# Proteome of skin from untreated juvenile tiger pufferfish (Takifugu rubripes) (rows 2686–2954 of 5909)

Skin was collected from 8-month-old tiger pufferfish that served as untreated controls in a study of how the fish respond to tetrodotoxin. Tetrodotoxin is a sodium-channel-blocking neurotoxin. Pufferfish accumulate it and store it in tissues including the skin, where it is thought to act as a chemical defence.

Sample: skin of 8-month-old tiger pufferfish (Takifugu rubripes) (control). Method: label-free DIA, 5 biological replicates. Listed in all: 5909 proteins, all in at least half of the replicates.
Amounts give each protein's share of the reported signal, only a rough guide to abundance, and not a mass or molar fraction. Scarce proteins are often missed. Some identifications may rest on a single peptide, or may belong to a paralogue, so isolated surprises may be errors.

gene_or_accession	description	amount (ppm)	detected_in
A0A3B5JX31	Cytochrome c oxidase subunit 7C, mitochondrial	18	4/5
LOC101067722	Msx2-interacting protein-like	18	5/5
LOC105417634	Guanine nucleotide-binding protein subunit gamma	18	5/5
A0A3B5JZR2	Multiple inositol-polyphosphate phosphatase 1a	18	5/5
LOC101064734	Serine/threonine-protein phosphatase 2A 55 kDa regulatory subunit B	18	5/5
LOC101066489	IgLON family member 5	18	5/5
LOC101067614	Si:ch211-215k15.4	18	5/5
A0A674MUH5	Cell adhesion molecule 4	18	5/5
LOC101061619	Immunoglobulin lambda-1 light chain-like	18	5/5
nup133	Nucleoporin 133	18	5/5
A0A674MNP2	non-specific serine/threonine protein kinase	18	5/5
acss1	Acetyl-coenzyme A synthetase	18	5/5
ap1g1	AP-1 complex subunit gamma	18	5/5
rprd1b	Regulation of nuclear pre-mRNA domain containing 1B	18	5/5
bcl2l13	BCL2 like 13	18	5/5
echdc2	Enoyl CoA hydratase domain containing 2	18	5/5
lancl2	LanC like 2	18	5/5
RANGAP1	Ran GTPase activating protein 1	18	5/5
p4ha2	procollagen-proline 4-dioxygenase	18	5/5
A0A674N3M7	Signal recognition particle 19 kDa protein	18	5/5
si:ch73-233m11.2	Si:ch73-233m11.2	18	5/5
A0A674N5W6	Hemoglobin, alpha embryonic 1.1	18	5/5
tomm34	Translocase of outer mitochondrial membrane 34	18	5/5
prpf40a	Pre-mRNA processing factor 40 homolog A	18	5/5
A0A3B5K462	Uncharacterized protein	18	5/5
HOOK3	Hook microtubule tethering protein 3	18	5/5
LOC101066424	EMG1 N1-specific pseudouridine methyltransferase	18	5/5
polr2h	DNA-directed RNA polymerases I, II, and III subunit RPABC3	18	5/5
UBR4	Ubiquitin protein ligase E3 component n-recognin 4	18	5/5
PPP4R1	Protein phosphatase 4 regulatory subunit 1	18	5/5
hgs	Hepatocyte growth factor-regulated tyrosine kinase substrate	18	5/5
fermt3	Fermitin family member 3	18	5/5
ssr3	Translocon-associated protein subunit gamma	18	5/5
PLCB4	1-phosphatidylinositol 4,5-bisphosphate phosphodiesterase	18	5/5
PDCL3	Phosducin like 3	18	5/5
eml1	EMAP like 1	18	5/5
hspb6	Heat shock protein family B (small) member 6	18	5/5
A0A674M954	Polymerase (DNA-directed), delta interacting protein 2	18	5/5
A0A674NKN0	Eukaryotic translation initiation factor 5B	18	5/5
ap2s1	AP complex subunit sigma	18	5/5
LOC101073957	DnaJ homolog subfamily C member 11-like	18	5/5
LOC101067363	Serine/threonine-protein phosphatase 6 regulatory subunit 2-like	18	5/5
Fkbp14a	peptidylprolyl isomerase	18	5/5
FNDC3A	Fibronectin type III domain containing 3A	18	5/5
tardbp	TAR DNA binding protein	18	5/5
col17a1	Collagen type XVII alpha 1 chain	18	5/5
ccdc6	Coiled-coil domain containing 6	18	5/5
sirt2	NAD-dependent protein deacetylase	18	5/5
tecr	very-long-chain enoyl-CoA reductase	18	5/5
AQP3	Aquaporin-3	18	5/5
CBS	Cystathionine beta-synthase	18	5/5
LOC101063419	Calcium-transporting ATPase	18	5/5
crtap	Cartilage associated protein	18	5/5
ifi35	Interferon-induced protein 35	18	5/5
A0A3B5KHG6	ATP synthase subunit e, mitochondrial	18	5/5
LOC101065336	Neurabin-1-like	18	5/5
XPO1	Exportin 1	18	5/5
LOC101066291	Guanine nucleotide-binding protein subunit alpha	18	5/5
APIP	Methylthioribulose-1-phosphate dehydratase	18	5/5
scpep1	Carboxypeptidase	18	5/5
plekhf2	Pleckstrin homology and FYVE domain containing 2	18	5/5
LOC115246443	Inositol-1-monophosphatase	18	5/5
FCGBP	IgGFc-binding protein-like	18	5/5
prep	Prolyl endopeptidase	18	5/5
LOC101068879	Polyadenylate-binding protein-interacting protein 2B	18	5/5
A0A674MJ92	Enoyl CoA hydratase 1, peroxisomal	18	5/5
A0A674ME57	NACHT LRR and PYD domain-containing protein	18	5/5
dcps	m7GpppX diphosphatase	18	5/5
cops2	COP9 signalosome complex subunit 2	18	5/5
A0A674NMK8	FISNA domain-containing protein	18	5/5
UBA3	NEDD8-activating enzyme E1 catalytic subunit	18	5/5
LOC101066041	Direct IAP-binding protein with low pI	18	5/5
thbs3	Thrombospondin 3	18	5/5
nup58	Nucleoporin 58	18	5/5
LOC101074307	Golgi reassembly-stacking protein 2-like	17	5/5
myo5b	Myosin VB	17	5/5
A0A674P2T8	Ubiquitin-fold modifier-conjugating enzyme 1	17	5/5
tomm70	Translocase of outer mitochondrial membrane 70	17	5/5
mvb12b	Multivesicular body subunit 12B	17	4/5
NHLRC2	NHL repeat containing 2	17	5/5
LOC101062008	poly(ADP-ribose) glycohydrolase	17	5/5
ublcp1	Ubiquitin-like domain-containing CTD phosphatase 1	17	5/5
borcs5	BLOC-1-related complex subunit 5	17	5/5
SBSPON	Somatomedin B and thrombospondin type 1 domain containing	17	5/5
atp6v1h	V-type proton ATPase subunit H	17	5/5
LOC101076531	dTMP kinase	17	5/5
A0A674N4G0	Protein transport protein SEC23	17	5/5
LOC101069581	Si:ch211-183d21.1	17	5/5
C1QTNF2	C1q and TNF related 2	17	5/5
A0A674MAM0	NACHT domain-containing protein	17	5/5
sec24d	SEC24 homolog D, COPII coat complex component	17	5/5
H2TIG5	Caspase 8	17	5/5
aif1l	Allograft inflammatory factor 1 like	17	5/5
A0A674MQ23	Methylmalonyl-CoA mutase, mitochondrial	17	5/5
krt18a.1	Keratin 18a, tandem duplicate 1	17	5/5
eef1akmt1	EEF1A lysine methyltransferase 1	17	5/5
crkl	CRK like proto-oncogene, adaptor protein	17	5/5
LOC101062285	Retinoid isomerohydrolase RPE65	17	5/5
nip7	60S ribosome subunit biogenesis protein NIP7 homolog	17	5/5
LOC101073689	Rho-related GTP-binding protein RhoG-like	17	5/5
MYO9A	Myosin IXAb	17	4/5
LOC101068082	Ras-related protein Rab-34-like	17	5/5
nfyc	Nuclear transcription factor Y subunit gamma	17	5/5
A0A3B5K4D9	COMM domain containing 7	17	5/5
LOC101079021	long-chain-fatty-acid--CoA ligase	17	5/5
CHD4	DNA helicase	17	5/5
LOC101079473	Gamma-interferon-inducible lysosomal thiol reductase	17	4/5
vps25	Vacuolar protein-sorting-associated protein 25	17	5/5
COQ3	Ubiquinone biosynthesis O-methyltransferase, mitochondrial	17	5/5
A0A674NLR9	Pleiotropic regulator 1	17	5/5
A0A674M9P6	NACHT LRR and PYD domain-containing protein	17	5/5
A0A674PG35	Translation initiation factor eIF2B subunit alpha	17	5/5
iqgap2	IQ motif containing GTPase activating protein 2	17	5/5
UBE3A	Ubiquitin-protein ligase E3A	17	5/5
pdlim4	PDZ and LIM domain protein 4	17	5/5
CC2D1B	Coiled-coil and C2 domain-containing protein 1B	17	5/5
acox1	Acyl-coenzyme A oxidase	17	5/5
aldh5a1	Succinate-semialdehyde dehydrogenase	17	5/5
A0A674MJL1	Deoxyribonuclease-2-alpha	17	5/5
mta2	Metastasis associated 1 family member 2	17	5/5
htatsf1	HIV-1 Tat specific factor 1	17	5/5
A0A674MRQ9	Abl-interactor 2b	17	5/5
A0A674MV16	Amine oxidase	17	5/5
STAG1	Cohesin subunit SA	17	5/5
DNASE2B	deoxyribonuclease II	17	5/5
mcmbp	Mini-chromosome maintenance complex-binding protein	17	5/5
LOC101063780	Small ubiquitin-related modifier 3-like	17	5/5
H2RPU7	LIM domain and actin binding 1a	17	5/5
tnfaip8l3	TNF alpha induced protein 8 like 3	17	5/5
ADI1	Acireductone dioxygenase	17	5/5
MOV10	RNA helicase	17	5/5
dnajc2	DnaJ homolog subfamily C member 2	17	5/5
pomp	Proteasome maturation protein	17	5/5
htra2	HtrA serine peptidase 2	17	5/5
A0A674PLJ2	Actin-related protein 2/3 complex subunit	17	5/5
LOC101071611	Liprin-beta-1-like	17	5/5
RBMS1	RNA-binding motif, single-stranded-interacting protein 1	17	5/5
PKN1	protein kinase C	17	5/5
A0A674MBC8	Phosphatidylinositol 5-phosphate 4-kinase type-2 gamma	17	5/5
pgam5	Serine/threonine-protein phosphatase PGAM5, mitochondrial	17	5/5
arpin	Arpin	17	5/5
arfip1	ADP-ribosylation factor interacting protein 1 (arfaptin 1)	17	5/5
selenom	Selenoprotein M	17	5/5
ranbp3	RAN binding protein 3	17	5/5
ncln	BOS complex subunit NCLN	17	5/5
hspa14	Heat shock protein family A (Hsp70) member 14	17	5/5
ppil4	Peptidyl-prolyl cis-trans isomerase	17	5/5
UBQLN4	Ubiquilin 4	17	5/5
pno1	RNA-binding protein PNO1	17	5/5
mcee	Methylmalonyl-CoA epimerase	17	5/5
CTBP2	C-terminal binding protein 2	17	5/5
LOC101065836	Inter-alpha-trypsin inhibitor heavy chain H3	17	5/5
cpn1	Carboxypeptidase N subunit 1	17	5/5
SSH3	protein-serine/threonine phosphatase	17	5/5
LOC101071762	Zgc:110626	17	5/5
A0A674NJ58	NTF2-related export protein	17	5/5
idh3b	Isocitrate dehydrogenase	17	5/5
abhd11	sn-1-specific diacylglycerol lipase ABHD11	17	5/5
LOC101075318	Rabankyrin-5	17	5/5
LOC101072452	Syntenin-1	17	5/5
A0A3B5K0E0	Serine/threonine-protein phosphatase	17	5/5
EIF5AL1	Eukaryotic translation initiation factor 5A	17	5/5
rbm25	RNA binding motif protein 25	17	5/5
rcn2	Reticulocalbin 2	17	5/5
timm8a	Mitochondrial import inner membrane translocase subunit Tim8 A	17	5/5
TSFM	Elongation factor Ts, mitochondrial	17	5/5
entpd3	Ectonucleoside triphosphate diphosphohydrolase 3	17	5/5
A0A674MYC1	NPL4 homolog, ubiquitin recognition factor	17	5/5
tp63	Tumor protein 63 (p63)	16	5/5
A0A674PG05	Cell cycle associated protein 1a	16	5/5
MYOM3	Myomesin-3-like	16	5/5
nudcd1	NudC domain-containing protein 1	16	5/5
mpc2	Mitochondrial pyruvate carrier	16	5/5
LOC101073875	DnaJ (Hsp40) homolog, subfamily C, member 5 gamma b	16	5/5
trappc2l	Trafficking protein particle complex subunit 2-like protein	16	5/5
srpx	Sushi repeat containing protein X-linked	16	5/5
RBM38	RNA-binding protein 38	16	5/5
A0A674MBR8	mitogen-activated protein kinase	16	5/5
lin7c	Protein lin-7 homolog	16	5/5
kif1b	Kinesin family member 1B	16	5/5
PKP3	Plakophilin-3-like	16	5/5
COX14	Cytochrome c oxidase assembly protein COX14 homolog	16	5/5
enpp1	Ectonucleotide pyrophosphatase/phosphodiesterase 1	16	5/5
LOC101080063	Alcohol dehydrogenase class-3-like	16	5/5
gtf2a1	General transcription factor IIA subunit 1	16	5/5
commd3	COMM domain-containing protein 3	16	5/5
pggt1b	Geranylgeranyl transferase type-1 subunit beta	16	5/5
wasf2	Wiskott-Aldrich syndrome protein family member	16	5/5
qsox2	Sulfhydryl oxidase	16	5/5
lbr	Delta(14)-sterol reductase LBR	16	5/5
hexd	beta-N-acetylhexosaminidase	16	5/5
faf2	Fas associated factor family member 2	16	5/5
H2S2Z7	PLA2c domain-containing protein	16	5/5
foxred1	FAD-dependent oxidoreductase domain-containing protein 1	16	5/5
casp7	Caspase 7	16	5/5
dera	deoxyribose-phosphate aldolase	16	5/5
tkfc	Triokinase/FMN cyclase	16	5/5
LOC101076716	C-factor-like	16	5/5
pawr	Pro-apoptotic WT1 regulator	16	5/5
LOC445945	Venom prothrombin activator oscutarin-C non-catalytic subunit	16	5/5
mag	Myelin associated glycoprotein	16	5/5
A0A3B5JY61	Selenoprotein F	16	5/5
nedd9	Neural precursor cell expressed, developmentally down-regulated 9	16	5/5
A0A674MJW6	Carnitine O-acetyltransferase a	16	5/5
FCSK	Fucose kinase	16	5/5
psmb9	Proteasome subunit beta	16	5/5
A0A6D2XAF4	Protocadherin 1A3	16	5/5
LOC101073228	Probable 2-ketogluconate reductase	16	5/5
decr1	2,4-dienoyl-CoA reductase [(3E)-enoyl-CoA-producing]	16	5/5
LOC101061764	Cytochrome c oxidase assembly factor 3	16	5/5
LOC101077421	Carboxypeptidase	16	5/5
parp14rs1	Poly [ADP-ribose] polymerase	16	5/5
NCBP1	Nuclear cap binding protein subunit 1	16	5/5
DNTTIP1	Deoxynucleotidyltransferase terminal-interacting protein 1	16	5/5
A0A674N617	Coronin	16	5/5
ptpra	Receptor-type tyrosine-protein phosphatase alpha	16	5/5
MARK2	non-specific serine/threonine protein kinase	16	5/5
rgn	Regucalcin	16	5/5
cldn30a	Claudin a	16	5/5
SMARCD2	SWI/SNF related, matrix associated, actin dependent regulator of chromatin, subfamily d, member 2	16	5/5
A0A674MDT6	Amyloid beta (A4) precursor-like protein 2	16	5/5
A0A674M9Q5	NACHT domain-containing protein	16	5/5
LOC101076802	dolichyl-diphosphooligosaccharide--protein glycotransferase	16	5/5
natd1	Protein NATD1	16	5/5
SHC1	SHC-transforming protein 1	16	5/5
sf3b6	Splicing factor 3b subunit 6	16	5/5
A0A674MS31	Crooked neck pre-mRNA splicing factor 1	16	5/5
LOC101069967	creatine kinase	16	5/5
LOC101065456	ELM2 and SANT domain-containing protein 1-like	16	5/5
ptpn1	Tyrosine-protein phosphatase non-receptor type	16	5/5
H2UA48	VWFD domain-containing protein	16	4/5
zpr1	ZPR1 zinc finger	16	5/5
LOC101070562	Pleckstrin homology domain-containing family O member 2-like	16	5/5
sbds	Ribosome maturation protein SBDS	16	5/5
MAN1C1	alpha-1,2-Mannosidase	16	5/5
LOC101065946	Haloacid dehalogenase-like hydrolase domain-containing protein 2	16	5/5
chp1	Calcineurin B homologous protein 1	16	5/5
A0A3B5KD61	Oxysterol-binding protein	16	5/5
A0A674MK84	Beta 3-glucosyltransferase a	16	5/5
LOC101068902	Integrin alpha-5-like	16	5/5
chmp4b	Charged multivesicular body protein 4B	16	5/5
lrrfip2	Leucine-rich repeat flightless-interacting protein 2	16	5/5
FHOD1	FH1/FH2 domain-containing protein 1-like	16	5/5
LOC101061105	Anion exchange protein	16	5/5
micu2	Mitochondrial calcium uptake 2	16	5/5
ESYT2	Extended synaptotagmin 2	16	5/5
LOC101067010	Si:ch211-11k18.4	16	5/5
H2SVZ6	Kinesin light chain	16	5/5
AHCYL1	S-adenosylhomocysteine hydrolase-like protein 1	16	5/5
LOC101077362	Clathrin heavy chain	16	5/5
hnrnpr	Heterogeneous nuclear ribonucleoprotein R	16	5/5
nono	Non-POU domain containing octamer binding	16	5/5
spcs1	Signal peptidase complex subunit 1	16	5/5
HERC4	HECT and RLD domain containing E3 ubiquitin protein ligase 4	16	5/5
agmat	Agmatine ureohydrolase (agmatinase)	16	5/5
APOOL	MICOS complex subunit	16	5/5
LONP1	Lon protease homolog, mitochondrial	16	5/5
A0A3B5KD06	C-type lectin domain-containing protein	16	5/5
ABR	ABR activator of RhoGEF and GTPase	16	5/5
A0A674P2K9	Immunoglobulin heavy variable 6-1	16	5/5
LOC101069190	Retinol dehydrogenase 7-like	16	5/5
A0A674NQ56	IF rod domain-containing protein	16	5/5
GBA1	Glucosylceramidase	16	5/5
A0A674MB08	NACHT domain-containing protein	16	5/5
A0A3B5K0P2	G domain-containing protein	16	5/5
A0A674MKH9	SNW domain-containing protein 1	16	5/5
A0A674MCL8	Ig-like domain-containing protein	16	5/5
PNP	Purine nucleoside phosphorylase	16	5/5
LOC101062287	Tubulin beta chain	16	5/5